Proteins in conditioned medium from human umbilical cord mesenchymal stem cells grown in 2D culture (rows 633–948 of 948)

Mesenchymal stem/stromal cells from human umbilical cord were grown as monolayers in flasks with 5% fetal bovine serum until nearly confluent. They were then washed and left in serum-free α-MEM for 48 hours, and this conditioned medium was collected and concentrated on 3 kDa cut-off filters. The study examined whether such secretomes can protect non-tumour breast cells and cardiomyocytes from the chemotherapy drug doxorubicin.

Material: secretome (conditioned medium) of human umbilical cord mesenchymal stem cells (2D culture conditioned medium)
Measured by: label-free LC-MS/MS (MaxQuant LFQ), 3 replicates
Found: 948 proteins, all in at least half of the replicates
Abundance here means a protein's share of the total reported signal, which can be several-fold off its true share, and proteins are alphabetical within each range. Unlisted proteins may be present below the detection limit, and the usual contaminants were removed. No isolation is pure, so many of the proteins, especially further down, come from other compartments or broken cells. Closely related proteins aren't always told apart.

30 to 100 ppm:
ABI3BP [Q7Z7G0]  annotated in: secreted
ACAP1 [Q15027]  annotated in: recycling endosome membrane
ACOT2/ACOT1 [P49753]  annotated in: mitochondrion
ADSS2 [P30520]  annotated in: cytoplasm and mitochondrion
AIFM1 [O95831]  annotated in: mitochondrion and cytoplasm
AIMP1 [Q12904]  annotated in: nucleus and cytoplasm
AK1 [P00568]  annotated in: cytoplasm
AKR1C1/AKR1C3 [Q04828]  annotated in: cytoplasm and cytosol
ALYREF [Q86V81]  annotated in: nucleus and cytoplasm
ANGPTL4 [Q9BY76]  annotated in: secreted and extracellular space
ARF4 [P18085]  annotated in: Golgi and membrane
ARPC1A [Q92747]  annotated in: cytoplasm and cytoskeleton
ARSA [P15289]  annotated in: endoplasmic reticulum and lysosome
ATP6AP2 [O75787]  annotated in: endoplasmic reticulum and lysosome
AXL [P30530]  annotated in: cell membrane
B4GAT1 [O43505]  annotated in: Golgi
BSG [P35613]  annotated in: melanosome and cell membrane
C14orf166 [CN166_HUMAN]
C4B [P0C0L5]  annotated in: secreted and synapse
CAPG [P40121]  annotated in: nucleus and cytoplasm
CAPN1 [P07384]  annotated in: cytoplasm and cell membrane
CAST [P20810]
CCT3 [P49368]  annotated in: cytoplasm
CCT4 [P50991]  annotated in: cytoplasm and melanosome
CDCP1 [Q9H5V8]  annotated in: cell membrane and secreted
CFI [P05156]  annotated in: secreted and extracellular space
CNBP [P62633]  annotated in: nucleus and cytoplasm
COPA [P53621]  annotated in: cytoplasm and Golgi
CTNNB1 [P35222]  annotated in: cytoplasm and nucleus
CTSL [P07711]  annotated in: lysosome and apical cell membrane
CXCL6 [P80162]  annotated in: secreted
DCTN1 [Q14203]  annotated in: cytoplasm and cytoskeleton
DCTN2 [Q13561]  annotated in: cytoplasm and cytoskeleton
DDAH2 [O95865]  annotated in: cytoplasm and mitochondrion
DDX1 [Q92499]  annotated in: nucleus and cytoplasm
DHX9 [Q08211]  annotated in: nucleus and nucleoplasm
DPY30 [Q9C005]  annotated in: nucleus and Golgi
DYNC1I2 [Q13409]  annotated in: cytoplasm and cytoskeleton
EHD2 [Q9NZN4]  annotated in: cell membrane and membrane
EIF2S2 [P20042]  annotated in: cytoplasm and cytosol
EIF2S3 [P41091]  annotated in: cytoplasm and cytosol
EIF3B [P55884]  annotated in: cytoplasm and stress granule
EIF3F [O00303]  annotated in: cytoplasm
EIF3M [Q7L2H7]  annotated in: cytoplasm
ENAH [Q8N8S7]  annotated in: cytoplasm and cytoskeleton
ESD [P10768]  annotated in: cytoplasm and cytoplasmic vesicle
EXTL2 [Q9UBQ6]  annotated in: endoplasmic reticulum and secreted
FDPS [P14324]  annotated in: cytoplasm
FKBP7 [Q9Y680]  annotated in: endoplasmic reticulum
GLOD4 [Q9HC38]  annotated in: mitochondrion
GNB2 [P62879]  annotated in: cytoplasm and perinuclear region
GNPDA1 [P46926]  annotated in: cytoplasm
GNS [P15586]  annotated in: lysosome
GOLM1 [Q8NBJ4]  annotated in: Golgi
HDLBP [Q00341]  annotated in: cytoplasm and nucleus
HMGA2 [P52926]  annotated in: nucleus
HN1 [HN1_HUMAN]
HNRNPA3 [P51991]  annotated in: nucleus
HSBP1 [O75506]  annotated in: nucleus
HSPA13 [P48723]  annotated in: microsome and endoplasmic reticulum
HSPD1 [P10809]  annotated in: mitochondrion
ITGA1 [P56199]  annotated in: membrane
KPNA4 [O00629]  annotated in: cytoplasm and nucleus
LPP [Q93052]  annotated in: nucleus and cytoplasm
LRRC17 [Q8N6Y2]  annotated in: secreted and extracellular space
LRRC59 [Q96AG4]  annotated in: microsome membrane and endoplasmic reticulum
MACF1 [Q9UPN3]  annotated in: cytoplasm and cytoskeleton
MAN2B1 [O00754]  annotated in: lysosome
MAPRE1 [Q15691]  annotated in: cytoplasm and cytoskeleton
MCAM [P43121]  annotated in: membrane
MGAT5 [Q09328]  annotated in: Golgi and secreted
MME [P08473]  annotated in: cell membrane
MMP14 [P50281]  annotated in: cell membrane and melanosome
MRPL12 [P52815]  annotated in: mitochondrion
MXRA8 [Q9BRK3]  annotated in: cell membrane and cell junction
MYO1C [O00159]  annotated in: cytoplasm and nucleus
NSFL1C [Q9UNZ2]  annotated in: nucleus and Golgi
OLA1 [Q9NTK5]  annotated in: cytoplasm and nucleus
PARVA [Q9NVD7]  annotated in: cell junction and focal adhesion
PDLIM4 [P50479]  annotated in: cytoplasm and cytoskeleton
POFUT1 [Q9H488]  annotated in: endoplasmic reticulum
PPP1CB [P62140]  annotated in: cytoplasm and nucleus
PRMT1 [Q99873]  annotated in: nucleus and nucleoplasm
PSMB4 [P28070]  annotated in: cytoplasm and nucleus
PSMB5 [P28074]  annotated in: cytoplasm and nucleus
PSMD2 [Q13200]
PTGR1 [Q14914]  annotated in: cytoplasm
PYGB [P11216]
RARRES1 [P49788]  annotated in: membrane and secreted
RBBP9 [O75884]
RDX [P35241]  annotated in: cell membrane and cytoplasm
RNPEP [Q9H4A4]  annotated in: secreted
ROBO1 [Q9Y6N7]  annotated in: cell membrane and cell projection
RPL4 [P36578]  annotated in: cytoplasm
RPS21 [P63220]  annotated in: cytoplasm and cytosol
RPS3 [P23396]  annotated in: cytoplasm and nucleus
RTN4 [Q9NQC3]  annotated in: endoplasmic reticulum and cell membrane
S100A10 [P60903]
S100A16 [Q96FQ6]  annotated in: nucleus and nucleolus
SEC24D [O94855]  annotated in: cytoplasmic vesicle and copii-coated vesicle membrane
SEC31A [O94979]  annotated in: cytoplasm and cytoplasmic vesicle
SELENOM [Q8WWX9]  annotated in: cytoplasm and perinuclear region
SEPTIN7 [Q16181]  annotated in: cytoplasm and chromosome
SERPINB6 [P35237]  annotated in: cytoplasm
SIRPA [P78324]  annotated in: membrane
SLC3A2 [P08195]  annotated in: apical cell membrane and cell membrane
SNRPD2 [P62316]  annotated in: cytoplasm and cytosol
SRI [P30626]  annotated in: cytoplasm and sarcoplasmic reticulum membrane
SRSF1 [Q07955]  annotated in: cytoplasm and nucleus
SSB [P05455]  annotated in: nucleus
SULF1 [Q8IWU6]  annotated in: endoplasmic reticulum and Golgi
SUMF2 [Q8NBJ7]  annotated in: endoplasmic reticulum
TBCA [O75347]  annotated in: cytoplasm and cytoskeleton
TCP1 [P17987]  annotated in: cytoplasm and cytosol
TFRC [P02786]  annotated in: cell membrane and melanosome
TMOD3 [Q9NYL9]  annotated in: cytoplasm and cytoskeleton
TNPO1 [Q92973]  annotated in: cytoplasm and nucleus
TWF1 [Q12792]  annotated in: cytoplasm and cytoskeleton
U2AF2 [P26368]  annotated in: nucleus
UBE2K [P61086]  annotated in: cytoplasm
UGDH [O60701]
USP14 [P54578]  annotated in: cytoplasm and cell membrane
USP5 [P45974]  annotated in: cytoplasm and stress granule
VPS26A [O75436]  annotated in: cytoplasm and endosome membrane
XRCC5 [P13010]  annotated in: nucleus and nucleolus

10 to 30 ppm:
ABHD14B [Q96IU4]  annotated in: cytoplasm and nucleus
ACAT2 [Q9BWD1]  annotated in: cytoplasm and cytosol
ACO2 [Q99798]  annotated in: mitochondrion
ACTR1A [P61163]  annotated in: cytoplasm and cytoskeleton
ADH5 [P11766]  annotated in: cytoplasm
ADSL [P30566]
AK3 [Q9UIJ7]  annotated in: mitochondrion
ALAD [P13716]  annotated in: cytoplasm and cytosol
ANGPTL2 [Q9UKU9]  annotated in: secreted
AP2M1 [Q96CW1]  annotated in: cell membrane and membrane
API5 [Q9BZZ5]  annotated in: nucleus and cytoplasm
ARF1/ARF3 [P84077]  annotated in: Golgi and synapse
ARMT1 [Q9H993]
ARSB [P15848]  annotated in: lysosome and cell surface
ATP1A1 [P05023]  annotated in: cell membrane and basolateral cell membrane
ATP2B1 [P20020]  annotated in: cell membrane and basolateral cell membrane
ATP6V1A [P38606]  annotated in: cytoplasm and cytosol
ATP6V1B2 [P21281]  annotated in: apical cell membrane and melanosome
BCAT1 [P54687]  annotated in: cytoplasm
BLMH [Q13867]  annotated in: cytoplasm and cytoplasmic granule
BPNT1 [O95861]
C21orf33 [ES1_HUMAN]
CANX [P27824]  annotated in: endoplasmic reticulum and mitochondrion
CCT7 [Q99832]  annotated in: cytoplasm
CD151 [P48509]  annotated in: cell membrane
CD55 [P08174]  annotated in: cell membrane and secreted
CDC37 [Q16543]  annotated in: cytoplasm
CDC42 [P60953]  annotated in: cell membrane and cytoplasm
CDV3 [Q9UKY7]  annotated in: cytoplasm
CHORDC1 [Q9UHD1]
CIRBP [Q14011]  annotated in: nucleus and nucleoplasm
CLMP [Q9H6B4]  annotated in: cell junction and tight junction
CLSTN3 [Q9BQT9]  annotated in: postsynaptic cell membrane and endoplasmic reticulum
CLTA [P09496]  annotated in: cytoplasmic vesicle membrane and membrane
COPZ1 [P61923]  annotated in: cytoplasm and Golgi
CORO1B [Q9BR76]  annotated in: cytoplasm and cytoskeleton
CPPED1 [Q9BRF8]  annotated in: cytoplasm
CPQ [Q9Y646]  annotated in: endoplasmic reticulum and Golgi
CPXM2 [Q8N436]  annotated in: secreted
CRK [P46108]  annotated in: cytoplasm and cell membrane
CRTAP [O75718]  annotated in: secreted and extracellular space
CSRP2 [Q16527]  annotated in: nucleus
CST4 [P01036]  annotated in: secreted
CTBS [Q01459]  annotated in: lysosome
DAP [P51397]
DDX6 [P26196]  annotated in: cytoplasm and p-body
DKK1 [O94907]  annotated in: secreted
DLST [P36957]  annotated in: mitochondrion and nucleus
DPP4 [P27487]  annotated in: secreted and cell membrane
EDF1 [O60869]  annotated in: cytoplasm and nucleus
EEA1 [Q15075]  annotated in: cytoplasm and early endosome membrane
EIF3C/EIF3CL [Q99613]  annotated in: cytoplasm
EIF3I [Q13347]  annotated in: cytoplasm
EIF3L [Q9Y262]  annotated in: cytoplasm
EIF4H [Q15056]  annotated in: cytoplasm and perinuclear region
ELOC [Q15369]  annotated in: nucleus
ENOPH1 [Q9UHY7]  annotated in: cytoplasm and nucleus
ERAP1 [Q9NZ08]  annotated in: endoplasmic reticulum
ERH [P84090]  annotated in: nucleus
ERO1A [Q96HE7]  annotated in: endoplasmic reticulum and Golgi
ERP29 [P30040]  annotated in: endoplasmic reticulum and melanosome
ETF1 [P62495]  annotated in: cytoplasm
FAM114A1 [Q8IWE2]  annotated in: cytoplasm
FH [P07954]  annotated in: mitochondrion and cytoplasm
FKBP14 [Q9NWM8]  annotated in: endoplasmic reticulum
FLRT2 [O43155]  annotated in: cell membrane and endoplasmic reticulum
GART [P22102]
GDF15 [Q99988]  annotated in: secreted
GLB1 [P16278]  annotated in: lysosome and cytoplasm
GM2A [P17900]  annotated in: lysosome
GPNMB [Q14956]  annotated in: cell membrane and melanosome membrane
GSPT2 [Q8IYD1]  annotated in: cytoplasm
H1-4 [P10412]  annotated in: nucleus and chromosome
H1-5 [P16401]  annotated in: nucleus and chromosome
HEBP2 [Q9Y5Z4]  annotated in: cytoplasm and mitochondrion
HK1 [P19367]  annotated in: mitochondrion and cytoplasm
HNRNPAB [Q99729]  annotated in: nucleus and cytoplasm
HNRNPDL [O14979]  annotated in: nucleus and cytoplasm
HNRNPH1/HNRNPH2 [P31943]  annotated in: nucleus and nucleoplasm
HNRNPM [P52272]  annotated in: nucleus and nucleolus
HNRNPR [O43390]  annotated in: nucleus and microsome
HSPA6/HSPA7 [P17066]
HSPB6 [O14558]  annotated in: cytoplasm and nucleus
HSPH1 [Q92598]  annotated in: cytoplasm
HYOU1 [Q9Y4L1]  annotated in: endoplasmic reticulum
IPO9 [Q96P70]  annotated in: cytoplasm and nucleus
KHDRBS1 [Q07666]  annotated in: nucleus and cytoplasm
KIF5B [P33176]  annotated in: cytoplasm and cytoskeleton
KTN1 [Q86UP2]  annotated in: endoplasmic reticulum
LAMTOR3 [Q9UHA4]  annotated in: late endosome membrane
LASP1 [Q14847]  annotated in: cytoplasm and cell cortex
LIF [P15018]  annotated in: secreted
LIN7C/LIN7A [Q9NUP9]  annotated in: cell membrane and basolateral cell membrane
MAGOH/MAGOHB [P61326]  annotated in: nucleus and cytoplasm
MAN1B1 [Q9UKM7]  annotated in: endoplasmic reticulum
MAP1LC3B/MAP1LC3B2 [Q9GZQ8]  annotated in: cytoplasmic vesicle and autophagosome membrane
MAT2A [P31153]
MOXD1 [Q6UVY6]  annotated in: endoplasmic reticulum
NAP1L1 [P55209]  annotated in: nucleus and melanosome
NAXE [Q8NCW5]  annotated in: mitochondrion and secreted
NNMT [P40261]  annotated in: cytoplasm
NPTN [Q9Y639]  annotated in: cell membrane and postsynaptic density
NQO2 [P16083]  annotated in: cytoplasm
NRDC [O43847]  annotated in: mitochondrion and cell projection
NTM [Q9P121]  annotated in: cell membrane
OAF [Q86UD1]
P4HA2 [O15460]  annotated in: endoplasmic reticulum
PALLD [Q8WX93]  annotated in: cytoplasm and cytoskeleton
PDAP1 [Q13442]
PDGFRB [P09619]  annotated in: cell membrane and cytoplasmic vesicle
PFN2 [P35080]  annotated in: cytoplasm and cytoskeleton
PLXNB2 [O15031]  annotated in: cell membrane
POFUT2 [Q9Y2G5]  annotated in: endoplasmic reticulum and Golgi
PPA1 [Q15181]  annotated in: cytoplasm
PPIF [P30405]  annotated in: mitochondrion
PPP1CA/PPP1CC [P62136]  annotated in: cytoplasm and nucleus
PPP2CA/PPP2CB [P67775]  annotated in: cytoplasm and nucleus
PREP [P48147]  annotated in: cytoplasm
PRKAR1A [P10644]  annotated in: cell membrane
PRPF19 [Q9UMS4]  annotated in: nucleus and nucleoplasm
PSMC3 [P17980]  annotated in: cytoplasm and nucleus
PSMC4 [P43686]  annotated in: cytoplasm and nucleus
PSMD1 [Q99460]
PSMD12 [O00232]
PSMD13 [Q9UNM6]
PSMD3 [O43242]
PSMD7 [P51665]
PTGDS [P41222]  annotated in: rough endoplasmic reticulum and nucleus
QARS1 [P47897]  annotated in: cytoplasm and cytosol
RAB11B/RAB11A [Q15907]  annotated in: recycling endosome membrane and cytoplasmic vesicle
RAB6A/RAB6B [P20340]  annotated in: Golgi and cytoplasmic vesicle
RAC1 [P63000]  annotated in: cell membrane and melanosome
RAP1A [P62834]  annotated in: cell membrane and cytoplasm
RARS1 [P54136]  annotated in: cytoplasm and cytosol
RBM8A [Q9Y5S9]  annotated in: nucleus and cytoplasm
RCN2 [Q14257]  annotated in: endoplasmic reticulum
RFTN1 [Q14699]  annotated in: cell membrane and cytoplasm
RGMB [Q6NW40]  annotated in: cell membrane and membrane raft
RO60 [P10155]  annotated in: cytoplasm
RPL13 [P26373]  annotated in: cytoplasm
RPL17 [P18621]  annotated in: cytoplasm
RPL18 [Q07020]  annotated in: cytoplasm and cytosol
RPL19 [P84098]  annotated in: cytoplasm
RPL3 [P39023]  annotated in: nucleus and nucleolus
RPL30 [P62888]  annotated in: cytoplasm
RPL6 [Q02878]  annotated in: cytoplasm and cytosol
RPL7 [P18124]  annotated in: cytoplasm
RPL7A [P62424]  annotated in: cytoplasm
RPS11 [P62280]  annotated in: cytoplasm and nucleus
RPS16 [P62249]  annotated in: cytoplasm and nucleus
RPS3A [P61247]  annotated in: cytoplasm and nucleus
RPS4X [P62701]  annotated in: cytoplasm and nucleus
SARS1 [P49591]  annotated in: cytoplasm and nucleus
SCARB2 [Q14108]  annotated in: lysosome
SEMA5A [Q13591]  annotated in: membrane
SEPTIN9 [Q9UHD8]  annotated in: cytoplasm and cytoskeleton
SERPINB8 [P50452]  annotated in: cytoplasm
SERPINB9 [P50453]  annotated in: cytoplasm
SIAE [Q9HAT2]  annotated in: lysosome and cytoplasm
SNRPN/SNRPB [P63162]  annotated in: nucleus
SOD3 [P08294]  annotated in: secreted and extracellular space
ST6GALNAC5 [Q9BVH7]  annotated in: Golgi
STOM [P27105]  annotated in: cell membrane and cytoplasm
SUMO2/SUMO4/SUMO3 [P61956]  annotated in: nucleus and pml body
TIMP3 [P35625]  annotated in: secreted and extracellular space
TNFRSF11B [O00300]  annotated in: secreted
TRIM28 [Q13263]  annotated in: nucleus
TUBB3 [Q13509]  annotated in: cytoplasm and cytoskeleton
TXNDC12 [O95881]  annotated in: endoplasmic reticulum
UAP1 [Q16222]  annotated in: cytoplasm and cytosol
UBE2D2/UBE2D3 [P62837]
VAPA [Q9P0L0]  annotated in: endoplasmic reticulum and cell membrane
VPS35 [Q96QK1]  annotated in: cytoplasm and membrane
XPO1 [O14980]  annotated in: cytoplasm and nucleus
XRCC6 [P12956]  annotated in: nucleus and chromosome

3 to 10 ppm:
AP3B1 [O00203]  annotated in: cytoplasmic vesicle and clathrin-coated vesicle membrane
CIAPIN1 [Q6FI81]  annotated in: cytoplasm and nucleus
DPP7 [Q9UHL4]  annotated in: lysosome and cytoplasmic vesicle
ILK [Q13418]  annotated in: cell junction and focal adhesion
ITGA4 [P13612]  annotated in: membrane
PAFAH1B3 [Q15102]  annotated in: cytoplasm
PCDH10 [Q9P2E7]  annotated in: cell membrane
PLBD2 [Q8NHP8]  annotated in: lysosome
PRKAR2A [P13861]  annotated in: cytoplasm and cell membrane
PSMD9 [O00233]
RAB10 [P61026]  annotated in: cytoplasmic vesicle membrane and Golgi
RPL32 [P62910]  annotated in: cytoplasm
RPS17 [P08708]  annotated in: cytoplasm and nucleus
RPS2 [P15880]  annotated in: cytoplasm and nucleus
SLC16A3 [O15427]  annotated in: cell membrane and basolateral cell membrane
VDAC1 [P21796]  annotated in: mitochondrion and cell membrane